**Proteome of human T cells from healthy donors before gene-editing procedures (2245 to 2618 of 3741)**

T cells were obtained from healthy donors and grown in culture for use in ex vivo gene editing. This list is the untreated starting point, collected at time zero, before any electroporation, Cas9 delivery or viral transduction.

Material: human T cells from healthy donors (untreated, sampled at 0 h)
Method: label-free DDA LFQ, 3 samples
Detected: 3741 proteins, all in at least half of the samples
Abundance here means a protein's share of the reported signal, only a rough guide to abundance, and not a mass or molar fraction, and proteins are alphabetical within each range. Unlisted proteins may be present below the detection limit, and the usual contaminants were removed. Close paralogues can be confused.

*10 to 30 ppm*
gene	protein name
AAAS	Aladin
ACOT13	Acyl-coenzyme A thioesterase 13
ACSL1	Long-chain-fatty-acid--CoA ligase 1
ADAM10	Disintegrin and metalloproteinase domain-containing protein 10
ADD3	Gamma-adducin
ADPRS	ADP-ribosylhydrolase ARH3
AHCYL1/AHCYL2	S-adenosylhomocysteine hydrolase-like protein 1
AKR7A2	Aflatoxin B1 aldehyde reductase member 2
ANKHD1	Ankyrin repeat and KH domain-containing protein 1
APOBEC3C	DNA dC->dU-editing enzyme APOBEC-3C
APPL1	DCC-interacting protein 13-alpha
ARHGAP9	Rho GTPase-activating protein 9
ARL3	ADP-ribosylation factor-like protein 3
ARMC10	Armadillo repeat-containing protein 10
ARMCX3	Armadillo repeat-containing X-linked protein 3
ASH2L	Set1/Ash2 histone methyltransferase complex subunit ASH2
ATG3	Ubiquitin-like-conjugating enzyme ATG3
ATP5MJ	ATP synthase F(0) complex subunit j, mitochondrial
ATP6V0D1	V-type proton ATPase subunit d 1
AURKB	Aurora kinase B
BCAT2	Branched-chain-amino-acid aminotransferase, mitochondrial
BCKDHA	2-oxoisovalerate dehydrogenase subunit alpha, mitochondrial
BCKDK	Branched-chain alpha-ketoacid dehydrogenase kinase
BCL11B	B-cell lymphoma/leukemia 11B
BCL2L1	Bcl-2-like protein 1
BCS1L	Mitochondrial chaperone BCS1
BDH1	D-beta-hydroxybutyrate dehydrogenase, mitochondrial
BLOC1S2	Biogenesis of lysosome-related organelles complex 1 subunit 2
BPNT2	Golgi-resident adenosine 3',5'-bisphosphate 3'-phosphatase
BRCC3	Lys-63-specific deubiquitinase BRCC36
BRD2	Bromodomain-containing protein 2
BUD23	18S rRNA (guanine-N(7))-methyltransferase
CARM1	Histone-arginine methyltransferase CARM1
CASP1	Caspase-1
CCNA2	Cyclin-A2
CD38	ADP-ribosyl cyclase/cyclic ADP-ribose hydrolase 1
CD69	Early activation antigen CD69
CDCA8	Borealin
CDIPT	CDP-diacylglycerol--inositol 3-phosphatidyltransferase
CDK2AP1/CDK2AP2	Cyclin-dependent kinase 2-associated protein 1
CDK9	Cyclin-dependent kinase 9
CELF1	CUGBP Elav-like family member 1
CENPF	Centromere protein F
CENPV	Centromere protein V
CEP250	Centrosome-associated protein CEP250
CHCHD6	MICOS complex subunit MIC25
CHD1	Chromodomain-helicase-DNA-binding protein 1
CHMP6	Charged multivesicular body protein 6
CHP1	Calcineurin B homologous protein 1
CKS1B	Cyclin-dependent kinases regulatory subunit 1
CLK3	Dual specificity protein kinase CLK3
CNOT3	CCR4-NOT transcription complex subunit 3
CNPY3	Protein canopy homolog 3
COA3	Cytochrome c oxidase assembly factor 3 homolog, mitochondrial
COA6	Cytochrome c oxidase assembly factor 6 homolog
COIL	Coilin
CRYBG1	Beta/gamma crystallin domain-containing protein 1
CSNK1A1	Casein kinase I isoform alpha
CTCF	Transcriptional repressor CTCF
CTR9	RNA polymerase-associated protein CTR9 homolog
CTSB	Cathepsin B
CUL4B	Cullin-4B
CWC27	Spliceosome-associated protein CWC27 homolog
CYBC1	Cytochrome b-245 chaperone 1
DAP3	Small ribosomal subunit protein mS29
DARS2	Aspartate--tRNA ligase, mitochondrial
DBN1	Drebrin
DBT	Lipoamide acyltransferase component of branched-chain alpha-keto acid dehydrogenase complex, mitochondrial
DCAF7	DDB1- and CUL4-associated factor 7
DCUN1D1	DCN1-like protein 1
DCXR	L-xylulose reductase
DDB2	DNA damage-binding protein 2
DDX51	ATP-dependent RNA helicase DDX51
DDX55	ATP-dependent RNA helicase DDX55
DENND4A	C-myc promoter-binding protein
DERL1	Derlin-1
DHX16	Pre-mRNA-splicing factor ATP-dependent RNA helicase DHX16
DHX36	ATP-dependent DNA/RNA helicase DHX36
DHX38	Pre-mRNA-splicing factor ATP-dependent RNA helicase PRP16
DNAH11	Dynein axonemal heavy chain 11
DNAJA4	DnaJ homolog subfamily A member 4
DNAJC11	DnaJ homolog subfamily C member 11
DNAJC19	Mitochondrial import inner membrane translocase subunit TIM14
DOCK11	Dedicator of cytokinesis protein 11
EIF2B1	Translation initiation factor eIF2B subunit alpha
EIF2D	Eukaryotic translation initiation factor 2D
ELAC2	Zinc phosphodiesterase ELAC protein 2
EMC8	ER membrane protein complex subunit 8
EML3	Echinoderm microtubule-associated protein-like 3
ENDOD1	Endonuclease domain-containing 1 protein
ERAP2	Endoplasmic reticulum aminopeptidase 2
ERBIN	Erbin
ERGIC1	Endoplasmic reticulum-Golgi intermediate compartment protein 1
ERMP1	Endoplasmic reticulum metallopeptidase 1
EXOSC5	Exosome complex component RRP46
FAF1	FAS-associated factor 1
FAM210A	Protein FAM210A
FAM3C	Protein FAM3C
FANCD2	Fanconi anemia group D2 protein
FGFR1OP2	FGFR1 oncogene partner 2
FKBP2	Peptidyl-prolyl cis-trans isomerase FKBP2
FNTA	Protein farnesyltransferase/geranylgeranyltransferase type-1 subunit alpha
FRG1	Protein FRG1
FTL	Ferritin light chain
FXYD5	FXYD domain-containing ion transport regulator 5
GABPA	GA-binding protein alpha chain
GAK	Cyclin-G-associated kinase
GATAD2B	Transcriptional repressor p66-beta
GBF1	Golgi-specific brefeldin A-resistance guanine nucleotide exchange factor 1
GEMIN4	Gem-associated protein 4
GID8	Glucose-induced degradation protein 8 homolog
GIT2	ARF GTPase-activating protein GIT2
GMIP	GEM-interacting protein
GMPPA	Mannose-1-phosphate guanylyltransferase regulatory subunit alpha
GNL2	Nucleolar GTP-binding protein 2
GOLGA5	Golgin subfamily A member 5
GOLPH3	Golgi phosphoprotein 3
GPATCH8	G patch domain-containing protein 8
GPKOW	G-patch domain and KOW motifs-containing protein
GPR171	G-protein coupled receptor 171
GRK6	G protein-coupled receptor kinase 6
GSDMD	Gasdermin-D
GTF2F1	General transcription factor IIF subunit 1
GTF3C1	General transcription factor 3C polypeptide 1
GTPBP1	GTP-binding protein 1
GUK1	Guanylate kinase
HCCS	Holocytochrome c-type synthase
HDDC2	5'-deoxynucleotidase HDDC2
HEXIM1	Protein HEXIM1
HIBADH	3-hydroxyisobutyrate dehydrogenase, mitochondrial
HIBCH	3-hydroxyisobutyryl-CoA hydrolase, mitochondrial
HIKESHI	Protein Hikeshi
HLA-F	HLA class I histocompatibility antigen, alpha chain F
HMGB3	High mobility group protein B3
HOOK3	Protein Hook homolog 3
HSDL2	Hydroxysteroid dehydrogenase-like protein 2
HSPBP1	Hsp70-binding protein 1
HTATIP2	Protein HTATIP2
IDH3G	Isocitrate dehydrogenase [NAD] subunit gamma, mitochondrial
IDI1	Isopentenyl-diphosphate Delta-isomerase 1
IFNG	Interferon gamma
IGBP1	Immunoglobulin-binding protein 1
IKBKG	NF-kappa-B essential modulator
ILK	Scaffold protein ILK
ILVBL	2-hydroxyacyl-CoA lyase 2
IMP3	U3 small nucleolar ribonucleoprotein protein IMP3
IMPDH1	Inosine-5'-monophosphate dehydrogenase 1
INTS3	Integrator complex subunit 3
IPO9	Importin-9
ISG20	Interferon-stimulated gene 20 kDa protein
ISY1	Pre-mRNA-splicing factor ISY1 homolog
IWS1	Protein IWS1 homolog
KDM1A	Lysine-specific histone demethylase 1A
KDM3B	Lysine-specific demethylase 3B
KIF21A	Kinesin-like protein KIF21A
KYAT3	Kynurenine--oxoglutarate transaminase 3
LACTB2	Endoribonuclease LACTB2
LAMTOR3	Ragulator complex protein LAMTOR3
LAMTOR5	Ragulator complex protein LAMTOR5
LANCL1	Glutathione S-transferase LANCL1
LARP4B	La-related protein 4B
LARP7	La-related protein 7
LEMD2	LEM domain-containing protein 2
LEO1	RNA polymerase-associated protein LEO1
LIMS1	LIM and senescent cell antigen-like-containing domain protein 1
LMF2	Lipase maturation factor 2
LNPK	Endoplasmic reticulum junction formation protein lunapark
LRRC40	Leucine-rich repeat-containing protein 40
LRRC8A	Volume-regulated anion channel subunit LRRC8A
LY75	Lymphocyte antigen 75
MAK16	Protein MAK16 homolog
MAN2B1	Lysosomal alpha-mannosidase
MAP1LC3B/MAP1LC3B2/MAP1LC3A	Microtubule-associated protein 1 light chain 3 beta
MAPK14	Mitogen-activated protein kinase 14
MAPKAPK3	MAP kinase-activated protein kinase 3
MAX	Protein max
MCCC2	Methylcrotonoyl-CoA carboxylase beta chain, mitochondrial
MGST3	Glutathione S-transferase 3, mitochondrial
MIER1	Mesoderm induction early response protein 1
MKKS	Alternative protein MKKS
MMUT	Methylmalonyl-CoA mutase, mitochondrial
MPHOSPH6	M-phase phosphoprotein 6
MRPL44	Large ribosomal subunit protein mL44
MRPL46	Large ribosomal subunit protein mL46
MRPL47	Large ribosomal subunit protein uL29m
MRPL50	Large ribosomal subunit protein mL50
MRPL9	Large ribosomal subunit protein bL9m
MRPS14	Small ribosomal subunit protein uS14m
MRPS18B	Small ribosomal subunit protein mS40
MRPS28	Small ribosomal subunit protein bS1m
MRPS34	Small ribosomal subunit protein mS34
MRPS35	Small ribosomal subunit protein mS35
MRPS5	Small ribosomal subunit protein uS5m
MRPS6	Small ribosomal subunit protein bS6m
MRPS7	Small ribosomal subunit protein uS7m
MRPS9	Small ribosomal subunit protein uS9m
MRRF	Ribosome-recycling factor, mitochondrial
MTA1	Metastasis-associated protein MTA1
MTPAP	Poly(A) RNA polymerase, mitochondrial
MYO1F	Unconventional myosin-If
NAPG	Gamma-soluble NSF attachment protein
NCK2	Cytoplasmic protein NCK2
NCSTN	Nicastrin
NDE1	Nuclear distribution protein nudE homolog 1
NDRG3	Protein NDRG3
NDUFA3	NADH dehydrogenase [ubiquinone] 1 alpha subcomplex subunit 3
NDUFAF4	NADH dehydrogenase [ubiquinone] 1 alpha subcomplex assembly factor 4
NDUFB1	NADH dehydrogenase [ubiquinone] 1 beta subcomplex subunit 1
NDUFB3	NADH dehydrogenase [ubiquinone] 1 beta subcomplex subunit 3
NDUFB4	NADH dehydrogenase [ubiquinone] 1 beta subcomplex subunit 4
NDUFB5	NADH dehydrogenase [ubiquinone] 1 beta subcomplex subunit 5, mitochondrial
NDUFB8	NADH dehydrogenase [ubiquinone] 1 beta subcomplex subunit 8, mitochondrial
NDUFS8	NADH dehydrogenase [ubiquinone] iron-sulfur protein 8, mitochondrial
NECAP2	Adaptin ear-binding coat-associated protein 2
NELFA	Negative elongation factor A
NFATC2	Nuclear factor of activated T-cells, cytoplasmic 2
NFS1	Cysteine desulfurase
NOL8	Nucleolar protein 8
NRBP1	Nuclear receptor-binding protein
NTPCR	Cancer-related nucleoside-triphosphatase
NUBP2	Cytosolic Fe-S cluster assembly factor NUBP2
NUDCD2	NudC domain-containing protein 2
OARD1	ADP-ribose glycohydrolase OARD1
OGA	Protein O-GlcNAcase
OSBPL3	Oxysterol-binding protein-related protein 3
OTUD6B	Deubiquitinase OTUD6B
PACSIN2	Protein kinase C and casein kinase substrate in neurons protein 2
PAF1	RNA polymerase II-associated factor 1 homolog
PALM2AKAP2	PALM2-AKAP2 fusion protein
PANK4	4'-phosphopantetheine phosphatase
PATL1	Protein PAT1 homolog 1
PCID2	PCI domain-containing protein 2
PDE12	2',5'-phosphodiesterase 12
PDIA5	Protein disulfide-isomerase A5
PDK1	[Pyruvate dehydrogenase (acetyl-transferring)] kinase isozyme 1, mitochondrial
PDK3	[Pyruvate dehydrogenase (acetyl-transferring)] kinase isozyme 3, mitochondrial
PGM2L1	Glucose 1,6-bisphosphate synthase
PIN4	Peptidyl-prolyl cis-trans isomerase NIMA-interacting 4
PIP4K2B	Phosphatidylinositol 5-phosphate 4-kinase type-2 beta
PLIN3	Perilipin-3
PMM2	Phosphomannomutase 2
PNISR	Arginine/serine-rich protein PNISR
PNKP	Bifunctional polynucleotide phosphatase/kinase
PNO1	RNA-binding protein PNO1
POGZ	Pogo transposable element with ZNF domain
POLR1G	DNA-directed RNA polymerase I subunit RPA34
POLR2G	DNA-directed RNA polymerase II subunit RPB7
POLR2L	DNA-directed RNA polymerases I, II, and III subunit RPABC5
POM121C/POM121	Nuclear envelope pore membrane protein POM 121C
PPIG	Peptidyl-prolyl cis-trans isomerase G
PPME1	Protein phosphatase methylesterase 1
PPP1R10	Serine/threonine-protein phosphatase 1 regulatory subunit 10
PPP2R1B	Serine/threonine-protein phosphatase 2A 65 kDa regulatory subunit A beta isoform
PPP2R5D	Serine/threonine-protein phosphatase 2A 56 kDa regulatory subunit delta isoform
PPP3CB	Serine/threonine-protein phosphatase 2B catalytic subunit beta isoform
PPP4R3A	Serine/threonine-protein phosphatase 4 regulatory subunit 3A
PPP6C	Serine/threonine-protein phosphatase 6 catalytic subunit
PPP6R3	Serine/threonine-protein phosphatase 6 regulatory subunit 3
PPWD1	Peptidylprolyl isomerase domain and WD repeat-containing protein 1
PRC1	Protein regulator of cytokinesis 1
PRKCH	Protein kinase C eta type
PSMG1	Proteasome assembly chaperone 1
PSMG2	Proteasome assembly chaperone 2
PTPN2	Tyrosine-protein phosphatase non-receptor type 2
PTPN23	Tyrosine-protein phosphatase non-receptor type 23
PTPN7	Tyrosine-protein phosphatase non-receptor type 7
PTPRJ	Receptor-type tyrosine-protein phosphatase eta
RAB43	Ras-related protein Rab-43
RABGGTA	Geranylgeranyl transferase type-2 subunit alpha
RAC1/RAC3	Ras-related C3 botulinum toxin substrate 1
RAP1A	Ras-related protein Rap-1A
RASSF5	Ras association domain-containing protein 5
RB1	Retinoblastoma-associated protein
RBBP5	Retinoblastoma-binding protein 5
RBM12B	RNA-binding protein 12B
RBM19	Probable RNA-binding protein 19
RBM22	Pre-mRNA-splicing factor RBM22
RELA	Transcription factor p65
REXO2	Oligoribonuclease, mitochondrial
RHEB	GTP-binding protein Rheb
RIC8A	Chaperone Ric-8A
RIDA	2-iminobutanoate/2-iminopropanoate deaminase
RMDN3	Regulator of microtubule dynamics protein 3
RNASEH2B	Ribonuclease H2 subunit B
RNASET2	Ribonuclease T2
RRP15	RRP15-like protein
RSF1	Remodeling and spacing factor 1
RTCA	RNA 3'-terminal phosphate cyclase
RTF1	RNA polymerase-associated protein RTF1 homolog
RUNX1	Runt-related transcription factor 1
SAFB2	Scaffold attachment factor B2
SARS2	Serine--tRNA ligase, mitochondrial
SCAF8	SR-related and CTD-associated factor 8
SCD	Stearoyl-CoA desaturase
SCRIB	Protein scribble homolog
SDE2	Splicing regulator SDE2
SDF2L1	Stromal cell-derived factor 2-like protein 1
SDF4	45 kDa calcium-binding protein
SEH1L	Nucleoporin SEH1
SELPLG	P-selectin glycoprotein ligand 1
SEPHS1	Selenide, water dikinase 1
SEPTIN11	Septin-11
SERPINB6	Serpin B6
SIGMAR1	Sigma non-opioid intracellular receptor 1
SKIC2	Superkiller complex protein 2
SLAMF6	SLAM family member 6
SLC27A2	Long-chain fatty acid transport protein 2
SLC4A7	Sodium bicarbonate cotransporter 3
SMARCD1	SWI/SNF-related matrix-associated actin-dependent regulator of chromatin subfamily D member 1
SMPD4	Sphingomyelin phosphodiesterase 4
SNX12	Sorting nexin-12
SPC24	Kinetochore protein Spc24
SPIN1	Spindlin-1
SQSTM1	Sequestosome-1
SRSF4	Serine/arginine-rich splicing factor 4
STAMBP	STAM-binding protein
STAT5B	Signal transducer and activator of transcription 5B
STAT6	Signal transducer and activator of transcription 6
STK39	STE20/SPS1-related proline-alanine-rich protein kinase
STUB1	E3 ubiquitin-protein ligase CHIP
STX7	Syntaxin-7
STX8	Syntaxin-8
SUGP2	SURP and G-patch domain-containing protein 2
SVIP	Small VCP/p97-interacting protein
SZRD1	SUZ RNA-binding domain-containing
TACC1	Transforming acidic coiled-coil-containing protein 1
TACC3	Transforming acidic coiled-coil-containing protein 3
TBC1D15	TBC1 domain family member 15
TBC1D5	TBC1 domain family member 5
TCF20	Transcription factor 20
TEX10	Testis-expressed protein 10
TGFB1	Transforming growth factor beta-1 proprotein
THOC1	THO complex subunit 1
THOC7	THO complex subunit 7
TIPIN	TIMELESS-interacting protein
TKFC	Triokinase/FMN cyclase
TMED1	Transmembrane emp24 domain-containing protein 1
TMEM30A	Cell cycle control protein 50A
TMF1	TATA element modulatory factor
TNIP1	TNFAIP3-interacting protein 1
TNPO2	Transportin-2
TOMM7	Mitochondrial import receptor subunit TOM7 homolog
TOR1A	Torsin-1A
TOR1AIP2	Torsin-1A-interacting protein 2
TRA	T cell receptor alpha chain MC.7.G5
TRAT1	T-cell receptor-associated transmembrane adapter 1
TRIP10	Cdc42-interacting protein 4
TSG101	Tumor susceptibility gene 101 protein
TUBB2B	Tubulin beta-2B chain
TYMP	Thymidine phosphorylase
UBA3	NEDD8-activating enzyme E1 catalytic subunit
UBE4A	Ubiquitin conjugation factor E4 A
UBL4A	Ubiquitin-like protein 4A
UBLCP1	Ubiquitin-like domain-containing CTD phosphatase 1
UBR5	E3 ubiquitin-protein ligase UBR5
UBXN7	UBX domain-containing protein 7
UCK2	Uridine-cytidine kinase 2
UPF3B	Regulator of nonsense transcripts 3B
UQCRH/UQCRHL	Cytochrome b-c1 complex subunit 6, mitochondrial
UROD	Uroporphyrinogen decarboxylase
USP47	Ubiquitin carboxyl-terminal hydrolase 47
VPS13C	Intermembrane lipid transfer protein VPS13C
VPS26B	Vacuolar protein sorting-associated protein 26B
VPS4A	Vacuolar protein sorting-associated protein 4A
VTA1	Vacuolar protein sorting-associated protein VTA1 homolog
VTI1B	Vesicle transport through interaction with t-SNAREs homolog 1B
WASHC4	WASH complex subunit 4
WDR5	WD repeat-containing protein 5
WDR55	WD repeat-containing protein 55
WDR74	WD repeat-containing protein 74
XPC	DNA repair protein complementing XP-C cells
YTHDC1	YTH domain-containing protein 1
ZCCHC8	Zinc finger CCHC domain-containing protein 8
ZNF830	Zinc finger protein 830